== Saccharomyces cerevisiae TPM1 (Tropomyosin-1) ==

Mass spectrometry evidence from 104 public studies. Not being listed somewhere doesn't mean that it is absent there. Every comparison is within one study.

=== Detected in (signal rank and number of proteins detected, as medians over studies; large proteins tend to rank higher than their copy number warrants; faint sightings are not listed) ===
colonies  rank 91 of 2500 (1 study)
meiotic cells  rank 180 of 2600 (1 study)
cultured cells  rank 330 of 2800 (89 studies, middle half 190 to 570)
yeast bread (Triticum aestivum with Saccharomyces cerevisiae)  rank 890 of 1400 (1 study)

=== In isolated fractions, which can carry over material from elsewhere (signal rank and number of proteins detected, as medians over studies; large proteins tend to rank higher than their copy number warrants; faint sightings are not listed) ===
cultured cells, soluble fraction  rank 220 of 1900 (2 studies, 180 to 260)
cultured cells, cytosol  rank 260 of 2600 (1 study)
cultured cells, nucleus  rank 510 of 3400 (2 studies, 390 to 630)
cultured cells, vacuoles  rank 520 of 2000 (1 study)
cultured cells, 12,000 g pellet  rank 780 of 3600 (1 study)
cultured cells, 24,000 g pellet  rank 810 of 3400 (1 study)
cultured cells, 1,000 g pellet  rank 870 of 3900 (1 study)
cultured cells, 3,000 g pellet  rank 910 of 3900 (1 study)
cultured cells, chromatin  rank 970 of 4000 (1 study)
cultured cells, 6,000 g pellet  rank 990 of 4000 (1 study)

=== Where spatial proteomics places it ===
actin-associated  yeast cells
actin cytoskeleton  yeast cells

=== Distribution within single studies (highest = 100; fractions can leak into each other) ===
fractions of cultured cells: whole 100, carbonate-washed membranes 11, crude membranes 9, ER membranes, Rtn1 immunoisolation 2
fractions of cultured cells: 50 kDa filter retentate 100, 100 kDa filter retentate 74, 30 kDa filter retentate 31
fractions of cultured cells: cytosol 100, 3,000 g pellet 28, 1,000 g pellet 25, 12,000 g pellet 23, down to 78,000 g pellet 7

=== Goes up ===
tunicamycin (4 h) vs untreated [wild-type Saccharomyces cerevisiae cells grown in SCD medium]: 1.9x (n=4)
tunicamycin (4 h) vs untreated, in rpn4 deletion cells [wild-type Saccharomyces cerevisiae cells grown in SCD medium]: 1.5x (n=4)
37 °C for 60 min vs 25 °C, Hsf1-depleted Msn2/4-deleted cells [Saccharomyces cerevisiae cells]: 6.9x (n=3)
42 °C for 60 min vs 25 °C, Hsf1-depleted Msn2/4-deleted cells [Saccharomyces cerevisiae cells]: 1.7x (n=3)
Hsf1 depletion with Msn2/Msn4 deletion vs wild type, at 42 °C for 60 min [Saccharomyces cerevisiae cells]: 1.5x (n=3)
10 mM 3-AT (15 min) vs untreated, monosome fraction [sucrose gradient fractions of formaldehyde-crosslinked cytoplasmic extracts from Saccharomyces cerevisiae BY4741 cells]: 3x (n=4)
desiccated and rehydrated soluble fraction vs total lysate [clarified lysate of Saccharomyces cerevisiae BY4742 cells from log-phase culture]: 3x (n=3)
2 ug/ml tunicamycin (3 h) vs untreated [whole-cell homogenate of Saccharomyces cerevisiae (strain SSY122) cells grown in SCD medium]: 1.7x (n=3)
prior heat shock vs no heat shock, 1 h glucose starvation [haploid Saccharomyces cerevisiae cells grown in SCD medium]: 2.4x (n=4)
37 °C vs 23 °C in wild type [mitochondria isolated from Saccharomyces cerevisiae YPH499 cells]: 1.5x (n=4)

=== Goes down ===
Zeocin vs untreated, in wild-type cells [chromatin fraction of alpha-factor G1-arrested Saccharomyces cerevisiae cells]: 3.1x (n=3)

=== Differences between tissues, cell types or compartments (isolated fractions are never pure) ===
Elo3-isolated ER membranes vs whole cell lysate [Saccharomyces cerevisiae cells expressing Elo3 bait grown in SCD complete medium]: 19x lower (n=3)
Rtn1-isolated ER membranes vs whole cell lysate [Saccharomyces cerevisiae cells expressing Rtn1 bait grown in SCD complete medium]: 18x lower (n=3)

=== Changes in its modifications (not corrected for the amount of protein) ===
S105 phosphorylation (P17536): rapamycin for 1 h vs untreated, in npr1 deletion cells [Saccharomyces cerevisiae cells grown in synthetic dextrose complete medium]: 9.2x higher (n=3)
S105 phosphorylation (P17536): nitrogen starvation vs exponential growth, wild type [Saccharomyces cerevisiae wild-type cells grown in synthetic dextrose complete medium]: 2.9x higher (n=6)
S109 phosphorylation (P17536): 8 days of starvation vs exponential growth, both untreated [Saccharomyces cerevisiae cells grown in SD medium]: 33x higher (n=3)
S109 phosphorylation (P17536): heat shock vs exponential growth, both untreated [Saccharomyces cerevisiae cells grown in SD medium]: 7.6x higher (n=3)
S112 phosphorylation (P17536): rapamycin for 1 h vs untreated, in npr1 deletion cells [Saccharomyces cerevisiae cells grown in synthetic dextrose complete medium]: 2.7x higher (n=3)
S112 phosphorylation (P17536): 8 days of starvation vs exponential growth, both untreated [Saccharomyces cerevisiae cells grown in SD medium]: 8x higher (n=3)
S112 phosphorylation (P17536): nitrogen starvation vs exponential growth, wild type [Saccharomyces cerevisiae wild-type cells grown in synthetic dextrose complete medium]: 1.9x higher (n=6)
S136 phosphorylation (P17536): rapamycin for 1 h vs untreated, in npr1 deletion cells [Saccharomyces cerevisiae cells grown in synthetic dextrose complete medium]: 1.7x higher (n=3)
S136 phosphorylation (P17536): heat shock vs exponential growth, both untreated [Saccharomyces cerevisiae cells grown in SD medium]: quantified only in heat shock untreated (n=3)
S17 phosphorylation (P17536): 8 days of starvation vs exponential growth, both untreated [Saccharomyces cerevisiae cells grown in SD medium]: quantified only in day 8 untreated (n=3)
S195 phosphorylation (P17536): starvation vs exponential growth [Saccharomyces cerevisiae BY4741 cells]: 4.5x higher (n=2)
S45 and/or T47 phosphorylation (P17536): nitrogen starvation vs exponential growth, wild type [Saccharomyces cerevisiae wild-type cells grown in synthetic dextrose complete medium]: 3.2x higher (n=6)
S65 phosphorylation (P17536): 8 days of starvation vs exponential growth, both untreated [Saccharomyces cerevisiae cells grown in SD medium]: quantified only in day 8 untreated (n=3)
S67 phosphorylation (P17536): nitrogen starvation vs exponential growth, wild type [Saccharomyces cerevisiae wild-type cells grown in synthetic dextrose complete medium]: 1.8x higher (n=6)